**Bordetella pertussis Exported protein (BP1900)**

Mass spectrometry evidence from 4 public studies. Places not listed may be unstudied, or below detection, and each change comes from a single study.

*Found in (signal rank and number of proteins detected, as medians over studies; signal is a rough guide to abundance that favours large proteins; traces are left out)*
cultured cells — #920 of 1900 (2 studies, 720 to 1100)

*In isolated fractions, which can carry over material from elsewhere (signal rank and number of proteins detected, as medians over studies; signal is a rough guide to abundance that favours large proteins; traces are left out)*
cultured cells, culture medium — #190 of 710 (1 study)

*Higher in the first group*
Bordetella pertussis Tohama I cultured in Steiner-Scholte medium; hfq deletion vs wild type, both in iron-replete medium: 2.5× (n=4)
Bordetella pertussis Tohama I cultured in Steiner-Scholte medium; hfq deletion vs wild type, both in iron-depleted medium: 5.7× (n=4)
TCA-precipitated culture supernatant of Bordetella pertussis Tohama I grown in Stainer-Scholte medium; JN1 rplN 5'-UTR mutant vs wild type: 1.6× (n=3)

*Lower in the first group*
Bordetella pertussis Tohama I cultured in Steiner-Scholte medium; iron-depleted vs iron-replete medium, wild type: 2.5× (n=4)
Bordetella pertussis Tohama I cells from batch bioreactor cultures in chemically defined Stainer-Scholte-derived medium; 18 h 45 min vs 12 h of batch culture: 1.6× (n=3)